## Clathrin light chain (CLTB) in Macaca fascicularis

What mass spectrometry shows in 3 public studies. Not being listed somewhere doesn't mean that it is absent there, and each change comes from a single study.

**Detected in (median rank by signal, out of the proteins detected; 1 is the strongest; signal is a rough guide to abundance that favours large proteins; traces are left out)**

  cerebral cortex | rank 800 of 5300 (1 study)
  spinal cord | rank 2300 of 5200 (1 study)
  liver | rank 2800 of 4300 (1 study)

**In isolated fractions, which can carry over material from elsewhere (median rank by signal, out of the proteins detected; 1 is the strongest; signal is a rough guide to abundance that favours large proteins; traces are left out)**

  cerebral cortex, synaptosomes | rank 340 of 7900 (1 study)